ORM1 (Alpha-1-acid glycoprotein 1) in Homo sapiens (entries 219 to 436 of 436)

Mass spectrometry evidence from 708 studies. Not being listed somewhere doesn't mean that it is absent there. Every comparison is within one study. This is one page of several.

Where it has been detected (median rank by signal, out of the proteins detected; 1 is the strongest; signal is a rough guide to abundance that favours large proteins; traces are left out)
  peripheral blood mononuclear cells [no. 1700 of 6500 (2 studies, 1300 to 2100)]
  endometrium [no. 1300 of 4000 (1 study)]
  temporal artery [no. 1400 of 4200 (1 study)]
  white blood cells [no. 1000 of 2100 (2 studies, 170 to 1800)]
  tubulointerstitium [no. 780 of 1300 (1 study)]
  pancreatic stroma [no. 1000 of 2000 (1 study)]
  tear fluid and conjunctival cells [no. 760 of 1100 (1 study)]
  pancreatic tumor stroma [no. 1000 of 1900 (1 study)]
  alveoli [no. 890 of 1400 (1 study)]
  blood platelets [no. 1100 of 1900 (1 study)]
  gastric tumor stroma [no. 1000 of 1500 (1 study)]
  sperm [no. 1500 of 3300 (6 studies, 350 to 3100)]
  pancreatic neuroendocrine neoplasm [no. 2200 of 7000 (1 study)]
  granulosa cells [no. 2000 of 5700 (1 study)]
  honeycomb cyst airway [no. 1600 of 3500 (1 study)]
  epithelium overlying fibroblastic foci [no. 1400 of 2500 (1 study)]
  exocrine pancreas parenchyma [no. 1300 of 2500 (1 study)]
  low-density neutrophils [no. 1600 of 3200 (1 study)]
  monocyte-derived macrophages [no. 2000 of 5100 (2 studies, 1200 to 2800)]
  dentate gyrus [no. 2100 of 4900 (1 study)]
  3D bone model [no. 1800 of 3300 (1 study)]
  bone marrow plasma cells [no. 1700 of 2800 (1 study)]
  right atrial appendage [no. 2000 of 3900 (1 study)]
  prefrontal cortex [no. 2300 of 5100 (2 studies, 360 to 4200)]
  skin mast cells [no. 1700 of 2900 (1 study)]
  activated CD4+ T cells [no. 1900 of 3400 (1 study)]
  adipose tissue mast cells [no. 1800 of 3000 (1 study)]
  HepG2 cells [no. 3000 of 7700 (13 studies, middle half 2200 to 3600)]
  spleen [no. 2000 of 3200 (1 study)]
  Huh7 cells (Homo sapiens with Severe acute respiratory syndrome coronavirus 2) [no. 3100 of 7600 (1 study)]
  pheochromocytoma cells [no. 2200 of 3600 (1 study)]
  microglia [no. 3200 of 7200 (1 study)]
  macrophages [no. 2400 of 3900 (1 study)]
  jejunal enterocytes [no. 3000 of 6200 (1 study)]
  tumor [no. 3100 of 6200 (1 study)]
  pancreatic tumor epithelium [no. 2200 of 3200 (1 study)]
  peripheral blood leukemia cells [no. 2900 of 5600 (2 studies, 2600 to 3200)]
  peripheral blood AML blasts [no. 3100 of 5500 (1 study)]
  AML cells [no. 3200 of 6000 (1 study)]
  NB4 cells [no. 2600 of 3800 (1 study)]
  Huh7 cells [no. 3700 of 7600 (5 studies, 1500 to 7200)]
  T cells [no. 3200 of 5400 (1 study)]
  Hep3B2.1-7 cells [no. 3500 of 6600 (1 study)]
  transplanted colon organoids [no. 3600 of 6700 (1 study)]
  naive T cells [no. 3300 of 5400 (1 study)]
  colon organoids [no. 4000 of 7400 (1 study)]
  cortical organoids [no. 3300 of 4900 (1 study)]
  induced pluripotent stem cells [no. 4600 of 8800 (2 studies, 4400 to 4900)]
  Huh7 cells (Homo sapiens with SARS coronavirus) [no. 4000 of 6500 (1 study)]
  293T cells (Homo sapiens with Severe acute respiratory syndrome coronavirus 2) [no. 4400 of 7600 (1 study)]
  293T cells [no. 4400 of 7600 (1 study)]
  HEK293 cells [no. 4700 of 8200 (1 study)]
  MDA-MB-468 cells [no. 5700 of 11000 (1 study)]
  Huh7 cells (Homo sapiens with MERS coronavirus) [no. 4800 of 6900 (1 study)]
  embryonic stem cells [no. 5600 of 9000 (1 study)]

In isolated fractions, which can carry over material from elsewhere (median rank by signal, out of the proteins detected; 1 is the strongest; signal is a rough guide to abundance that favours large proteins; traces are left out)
  primary hepatocytes, culture medium [no. 1 of 870 (1 study)]
  blood plasma, perchloric acid-soluble fraction [no. 1 of 660 (1 study)]
  HepaRG cells, culture medium [no. 1 of 260 (1 study)]
  lung, soluble fraction [no. 22 of 2300 (1 study)]
  bronchoalveolar lavage fluid, depleted of abundant proteins [no. 26 of 1700 (1 study)]
  ascites, soluble fraction [no. 17 of 380 (1 study)]
  cerebrospinal fluid, extracellular vesicles [no. 45 of 1300 (1 study)]
  platelets, secretome [no. 64 of 1900 (1 study)]
  Huh7 cells, culture medium [no. 69 of 1400 (1 study)]
  blood plasma, depleted of abundant proteins [no. 45 of 580 (29 studies, middle half 17 to 91)]
  blood serum, depleted of abundant proteins [no. 43 of 420 (15 studies, middle half 26 to 60)]
  ascites, extracellular vesicles [no. 90 of 1600 (2 studies, 41 to 140)]
  dental calculus, insoluble fraction (microbial community with Homo sapiens) [no. 44 of 290 (1 study)]
  HepG2 cells, culture medium [no. 87 of 1100 (1 study)]
  leukocyte- and platelet-rich fibrin, culture medium [no. 80 of 900 (1 study)]
  skin, cellular extract [no. 100 of 1500 (1 study)]
  blood plasma, extracellular vesicles [no. 76 of 780 (12 studies, middle half 22 to 120)]
  urine, extracellular vesicles [no. 110 of 1300 (4 studies, 25 to 510)]
  blood serum, extracellular vesicles [no. 73 of 580 (2 studies, 66 to 80)]
  platelet-rich fibrin bioink secretome, secretome [no. 35 of 130 (1 study)]
  ascites, depleted of abundant proteins [no. 63 of 420 (1 study)]
  mesenchymal stromal cells, extracellular vesicles [no. 140 of 2200 (1 study)]
  kidney machine perfusate, depleted of abundant proteins [no. 77 of 600 (1 study)]
  wastewater, soluble fraction (Homo sapiens with Sus scrofa with Gallus gallus with Bos taurus with Rattus norvegicus with Mus musculus) [no. 85 of 620 (1 study)]
  blood plasma, HDL [no. 48 of 200 (1 study)]
  hemodialysis filter membrane eluate, eluate [no. 110 of 1000 (1 study)]
  neutrophils, neutrophil extracellular traps [no. 87 of 640 (1 study)]
  liver, S9 fraction [no. 100 of 850 (1 study)]
  breast milk, milk serum [no. 49 of 200 (1 study)]
  dermis, salt-extractable matrix [no. 88 of 640 (1 study)]
  blood serum, extracellular vesicles (Homo sapiens with Mycobacterium tuberculosis) [no. 70 of 390 (1 study)]
  aqueous humor, depleted of abundant proteins [no. 85 of 530 (1 study)]
  pericardial fluid, depleted of abundant proteins [no. 74 of 380 (1 study)]
  retina, lysis buffer extract [no. 270 of 4400 (1 study)]
  blood plasma, extracellular vesicles (Homo sapiens with Leishmania infantum) [no. 71 of 300 (1 study)]
  blood vessel organoids, secretome [no. 97 of 510 (1 study)]
  lung, insoluble fraction [no. 180 of 1400 (1 study)]
  atherosclerotic plaque, culture medium [no. 110 of 470 (1 study)]
  placenta, culture medium [no. 120 of 490 (1 study)]
  cerebrospinal fluid, bead-enriched fraction [no. 220 of 1500 (1 study)]
  bone marrow, extracellular vesicles [no. 190 of 950 (1 study)]
  blood, depleted of abundant proteins [no. 170 of 710 (1 study)]
  carotid atherosclerotic plaque, extracellular vesicles [no. 200 of 980 (2 studies, 170 to 230)]
  frontal cortex, aggregate-depleted supernatant [no. 280 of 1500 (1 study)]
  liver, RIPA-soluble fraction [no. 340 of 2200 (1 study)]
  cerebrospinal fluid, depleted of abundant proteins [no. 200 of 750 (3 studies, 9 to 420)]
  Caco-2 cells, culture medium [no. 360 of 2200 (1 study)]
  white matter, extracellular vesicles [no. 480 of 3500 (1 study)]
  amniotic fluid, extracellular vesicles [no. 490 of 3400 (2 studies, 300 to 680)]
  primary NK cells, extracellular vesicles [no. 350 of 1700 (1 study)]
  liver, microsomes [no. 530 of 3800 (1 study)]
  aorta, whole extract [no. 380 of 2000 (1 study)]
  gastric mucus, mucus [no. 270 of 970 (1 study)]
  frontal cortex, high-speed pellet [no. 310 of 1100 (1 study)]
  seminal plasma, extracellular vesicles [no. 490 of 2200 (1 study)]
  liver, low-speed pellet [no. 670 of 3600 (1 study)]
  hippocampus, RIPA buffer extract [no. 820 of 4200 (1 study)]
  retina, RIPA buffer extract [no. 920 of 4600 (1 study)]
  appendix, lysosome-enriched fraction [no. 640 of 2100 (1 study)]
  hippocampus, lysis buffer extract [no. 940 of 4300 (1 study)]
  spinal cord, synaptoneurosomes [no. 1200 of 5500 (1 study)]

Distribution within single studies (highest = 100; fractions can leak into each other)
  hepatocytes 100, Kupffer cells 8, hepatic stellate cells 1
  OCI-AML2 cells 100, SIG-M5 cells 2, PL-21 cells 1, OCI-AML5 cells 1, down to PLB-985 cells 1
  white adipose tissue 100, stromal vascular fraction 31, adipocytes 16
  HepG2 cells 100, HuH-1 cells 28, HuH-6 cells 27, PLC/PRF/5 cells 11, down to SNU-182 cells 4
  HepG2 cells 100, HuH-1 cells 28, Huh-6 cells 27, PLC/PRF/5 cells 11, down to SNU-182 cells 4
  fractions of blood plasma: whole 100, extracellular vesicles 66, depleted of abundant proteins 4
  dermal interstitial fluid 100, blood plasma 82, red blood cells 2

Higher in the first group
  HSL siRNA knockdown vs control GFP siRNA, in conditioned medium of human adipocytes differentiated in culture from adipose-derived stem cells: 3.5× (n=8)
  term vs second trimester gestation, in extracellular vesicles isolated from human amniotic fluid: 3× (n=6)
  primary angle-closure glaucoma vs age-related cataract, in aqueous humor from human eyes: 2.4× (n=9)
  Crohn's disease affected area vs control, in ascending colon biopsies from pediatric patients: 2.6× (n=32)
  COVID-19 pneumonia vs healthy donors, in Top14 abundant-protein-depleted blood plasma from adult humans: 4.3× (n=10)
  bacterial infection vs viral infection, in blood plasma of children, depleted of 12 abundant proteins: 1.9× (n=38)
  MIS-C acute stage vs febrile viral infection, in blood plasma of children: 2.2× (n=16)
  rare dermatological genetic disease patients vs control patients, in blood plasma from adult human patients with a rare dermatological genetic disease vs blood plasma from adult human control patients: 1.7× (n=5)
  after vs before LVAD implantation in heart failure patients, in blood plasma of human adults with end-stage heart failure: 1.7× (n=10)
  subacute spinal cord injury vs uninjured, in blood plasma of adult humans: 1.7× (n=15)
  COVID-19 patients vs healthy controls, in high-abundance-protein-depleted serum from adult humans: 1.7× (n=7)
  delivery vs third trimester of pregnancy, in serum from mothers in a mother-infant cohort: 1.5× (n=22)
  3 months postpartum vs third trimester of pregnancy, in serum from mothers in a mother-infant cohort: 1.7× (n=22)
  first postoperative day vs before surgery, in serum of patients undergoing elective major surgery: 2× (n=20)
  activated TB vs controls, in serum extracellular vesicles from healthy adult volunteers in a TB risk study: 2.4× (n=16)
  tuberculosis at diagnosis vs controls, in extracellular vesicles isolated from human serum: 2.4× (n=16)
  tuberculosis at diagnosis vs the same cases at baseline, in extracellular vesicles isolated from human serum: 1.8× (n=16)
  ARDS vs healthy controls, in serum from human adults: 2.4× (n=5)
  ventilator-associated pneumonia vs healthy controls, in serum from human adults: 2.2× (n=4)
  inflamed Crohn's disease vs non-IBD control, in colon mucosa from surgical resections of humans: 5.7× (n=8)
  eosinophilic esophagitis vs healthy control, in esophageal epithelial biopsies from adults: 1.9× (n=10)
  lesional vs non-lesional skin of psoriasis patients, in laser-microdissected inner epidermis (excluding stratum corneum) of human skin biopsies: 2.4× (n=8)
  Crohn's disease vs healthy control, in intestinal biopsies (ileum or colon) from newly diagnosed, treatment-naive patients and healthy controls: 1.9× (n=67)
  IFN-γ (48 h) vs no IFN-γ, both with negative control siRNA, in human NCI-H1944 lung adenocarcinoma cells: 1.7× (n=3)
  acinar cell carcinoma vs normal, in formalin-fixed paraffin-embedded pancreas tissue from people: 1.7× (n=9)
  pancreatoblastoma vs normal, in formalin-fixed paraffin-embedded pancreas tissue from people: 1.8× (n=9)
  pancreatic ductal adenocarcinoma vs normal, in formalin-fixed paraffin-embedded pancreas tissue from people: 3.1× (n=9)
  periprosthetic joint infection vs non-infectious arthroplasty failure, in sonicate fluid from arthroplasty components removed at revision surgery from people: 1.9× (n=24)
  M1 polarisation (IFN-γ and LPS) vs unpolarised M0, in serum-free conditioned medium from PMA-differentiated human THP-1 macrophages: 2.4× (n=3)
  CKD stage 3 vs healthy controls, in urine of adult people: 11× (n=6)
  CKD stage 5 vs healthy controls, in urine of adult people: 7.8× (n=6)
  recipients 4 weeks after transplantation vs donors before transplantation, in urine of people in living kidney transplantation: 6.9× (n=23)
  recipients 1 year after transplantation vs donors before transplantation, in urine of people in living kidney transplantation: 7.3× (n=4)
  reconditioning with whole blood vs decellularized, in tissue-engineered human veins: 5.8× (n=15)
  severe obesity vs non-obese controls, in visceral abdominal adipose tissue of adults: 1.8× (n=16)

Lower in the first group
  MIS-C fully recovered vs MIS-C acute stage, in blood plasma of children: 4.3× (n=8)
  1 month after liposomal amphotericin B treatment vs active disease before treatment, in plasma-derived extracellular vesicles from patients with visceral leishmaniasis: 2.6× (n=3, technical repeats)
  3 months after liposomal amphotericin B treatment vs active disease before treatment, in plasma-derived extracellular vesicles from patients with visceral leishmaniasis: 2.1× (n=3, technical repeats)
  7 days storage vs immediate processing, citrate tube, in large extracellular vesicles isolated from blood plasma of healthy adults: 16× (n=3)
  preterm vs term birth, on day 1 of life, in circulating extracellular vesicles from blood plasma of preterm neonates vs circulating extracellular vesicles from blood plasma of term neonates: 1.9× (n=5)
  in utero Zika virus exposure without Congenital Zika Syndrome vs unexposed, in non-depleted serum of infants aged 3 to 23 months: 1.7× (n=11)
  4 months after COVID-19 vs acute phase, in serum from human adults depleted of abundant proteins: 17× (n=16)
  triple-negative breast tumor vs matched adjacent non-tumor tissue, in surgically resected breast tissue from patients with triple-negative breast cancer: 6.1× (n=9)
  hESC-macrophage engraftment vs no macrophages, day 3, in engineered cardiac microtissues from human embryonic stem cell-derived cardiomyocytes and fibroblasts: 1.9× (n=7)
  1% blood spike-in vs no blood, in cerebrospinal fluid from human donors: 2× (n=4)
  primary colorectal carcinoma vs normal adjacent mucosa, in colon tissue of patients with metastatic colorectal cancer: 3.6× (n=4)
  colorectal cancer tumor vs adjacent normal tissue, in colon tissue from colorectal cancer patients: 2.2× (n=45)
  colorectal adenocarcinoma vs matched benign colonic mucosa, in colorectal adenocarcinoma tissue of colorectal cancer patients vs colonic mucosa of colorectal cancer patients: 1.8× (n=15)
  embryoid body differentiation vs undifferentiated stem cells, in embryoid bodies differentiated from human HS980 embryonic stem cells vs human HS980 embryonic stem cells: 3× (n=3)
  PNPLA3-I148M vs wild-type PNPLA3, in human Hep3B hepatoma cells with endogenous PNPLA3 (HiBiT-tagged): 1.4× (n=8)
  5 µM tebufenpyrad vs DMSO control, 24 h, in differentiated human HepaRG liver cells: 2× (n=3)
  10 µM tebufenpyrad vs DMSO control, 24 h, in differentiated human HepaRG liver cells: 2.3× (n=3)
  10 µM tebufenpyrad vs DMSO, 24 h, in differentiated human HepaRG liver cells: 2.8× (n=3)
  5 µM tebufenpyrad (24 h) vs DMSO solvent control, in culture medium of differentiated human HepaRG cells: 1.9× (n=3)
  10 µM tebufenpyrad (24 h) vs DMSO solvent control, in culture medium of differentiated human HepaRG cells: 6.4× (n=3)
  10 µM tebufenpyrad vs DMSO solvent control, 4 h, in culture medium of differentiated human HepaRG cells: 2.3× (n=3)
  10 µM tebufenpyrad vs DMSO solvent control, 8 h, in culture medium of differentiated human HepaRG cells: 2× (n=3)
  10 µM tebufenpyrad vs DMSO solvent control, 24 h, in culture medium of differentiated human HepaRG cells: 3.9× (n=3)
  low-dose deoxynivalenol vs DMSO vehicle, in differentiated human HepaRG hepatocyte-like cells: 5.3× (n=4)
  middle-dose deoxynivalenol vs DMSO vehicle, in differentiated human HepaRG hepatocyte-like cells: quantified only in DMSO control (n=4)
  serum-free substitute vs fetal bovine serum at seeding, 1 week culture, in 3D spheroids of primary human hepatocytes: 2.5× (n=4)
  serum-free substitute vs fetal bovine serum at seeding, 2 weeks culture, in 3D spheroids of primary human hepatocytes: 1.6× (n=4)
  diclofenac plus interleukin-6 vs interleukin-6 alone, in human HepG2 hepatoma cells: 4.5× (n=3)
  diclofenac vs DMSO vehicle, in human HepG2 hepatoma cells: 3.5× (n=3)
  MERS-CoV infection (24 h) vs mock, in human Huh7 hepatoma cells: 2.1× (n=3)
  5 uM alpha-amanitin (24 h) vs DMSO control, in secretome (conditioned medium) of human Huh-7 cells: 2.8× (n=2)
  Zika virus infection vs mock, in empty-vector control cells, in human Huh7.5 hepatoma cells transduced with lentivirus: quantified only in control mock (n=4)
  lymphocyte-rich hepatocellular carcinoma vs adjacent normal tissue, in formalin-fixed paraffin-embedded liver tissue from patients with hepatocellular carcinoma: 1.5× (n=13)
  lung adenocarcinoma vs matched adjacent normal lung, in surgically resected lung tissue from lung adenocarcinoma patients: 3.5× (n=22)
  lung tumor vs normal tumor-adjacent tissue, in lung tissue of non-small cell lung cancer patients: 1.7× (n=25)
  extracellular ORF8 (48 h) vs mock, in human monocyte-derived M1 macrophages (M-CSF differentiated, then LPS and IFN-γ for 2 days): 5× (n=3)
  IFN-γ (24 h) vs no IFN-γ, both with PTP4A1 siRNA, in human NCI-H1944 lung adenocarcinoma cells: 1.3× (n=3)
  psoriatic lesional skin vs healthy skin, in skin biopsies of human volunteers and psoriasis patients: 4× (n=5)
  abrocitinib 4 weeks vs before treatment, lesional skin, in skin tape strips from adults with moderate-to-severe atopic dermatitis, abrocitinib arm: 3.6× (n=11)
  two years after bariatric surgery vs before surgery, in urine of adults with obesity: 3.6× (n=16)

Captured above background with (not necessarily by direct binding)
  probe-labelled vs no-probe control, in normal tumor-adjacent tissue, in normal tumor-adjacent lung tissue of non-small cell lung cancer patients: quantified only in NTA probe (n=10)
  probe-labelled vs no-probe control, in tumor tissue, in lung tumor tissue of non-small cell lung cancer patients: quantified only in Tumor probe (n=10)

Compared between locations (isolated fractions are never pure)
  late vs early endosomes, infected without amphotericin B, in Homo sapiens A549 cells: 2.2× higher (n=3)
  primary adipocytes vs stromal vascular fraction, in Homo sapiens: 1.9× lower (n=7)
  anion exchange late peak vs protein extract, in guanidine-HCl extracts of thoracic aortic aneurysm tissue from patients: quantified only in Protein extract (n=3)
  anion exchange early peak vs protein extract, in guanidine-HCl extracts of thoracic aortic aneurysm tissue from patients: quantified only in Protein extract (n=3)
  EV-rich SEC fraction vs bulk protein SEC fraction, in Homo sapiens ascites: 9.8× lower (n=12)
  density fraction 4 (endo-lysosomal-enriched EVs) vs fraction 1 (plasma membrane-enriched EVs), in extracellular vesicles isolated by density gradient from postmortem brain tissue of individuals with Alzheimer's disease: 2.8× lower (n=8)
  density fraction 8 vs fraction 1, in extracellular vesicles isolated by density gradient from postmortem brain tissue of individuals with Alzheimer's disease: 3.6× lower (n=5)
  membrane/organelle fraction vs cytosol, resting cells, in Homo sapiens CD4+ T cells: 1.8× higher (n=3)
  isolated cerebral vessels vs bulk cortical tissue, in cortical brain tissue of healthy adult humans: 2.9× lower (n=4)
  extracellular vesicles vs input CSF, in Homo sapiens cerebrospinal fluid: 4.2× lower (n=2, technical repeats)
  fibroblastic foci vs IPF alveoli, in laser-capture microdissected formalin-fixed lung tissue from humans: 2.5× higher (n=12)
  yellow vs red HAVOC partition, in FFPE IDH-wild-type glioblastoma tissue sections: 2× higher (n=3)
  hepatic stellate cells vs hepatocytes, in Homo sapiens: 920× lower (n=3)
  liver sinusoidal endothelial cells vs hepatocytes, in Homo sapiens: quantified only in Hepatocytes (n=3)
  low-density vs normal-density neutrophils, both from G-CSF-treated donors, in Homo sapiens: 5.8× lower (n=6)
  stroma vs tumor epithelium, in Homo sapiens: 3.3× higher (n=15)
  red blood cells vs dermal interstitial fluid, in Homo sapiens: 70× lower (n=5)
  whole adipose tissue vs stromal vascular fraction, in Homo sapiens: 3.4× higher (n=7)